Toxoplasma gondii TGGT1_235700, sedoheptulose-1,7-bisphosphatase

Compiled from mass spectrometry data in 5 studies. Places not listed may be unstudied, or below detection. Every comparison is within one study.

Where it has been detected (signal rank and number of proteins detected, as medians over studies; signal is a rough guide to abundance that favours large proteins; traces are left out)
• tachyzoites  #1000 of 4400 (3 studies, 850 to 1300)
• cultured cells  #870 of 2600 (1 study)

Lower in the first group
• Toxoplasma gondii tachyzoites (RH dKU80 background) complemented with TgPRO, grown in human fibroblasts and isolated; RNA-binding-deficient TgPRO mutant vs wild-type TgPRO, both at ambient 21% oxygen: 1.7-fold (n=3)
• Toxoplasma gondii tachyzoites (RH dKU80 background) complemented with TgPRO, grown in human fibroblasts and isolated; RNA-binding-deficient TgPRO mutant vs wild-type TgPRO, both at reduced 1% oxygen: 1.8-fold (n=3)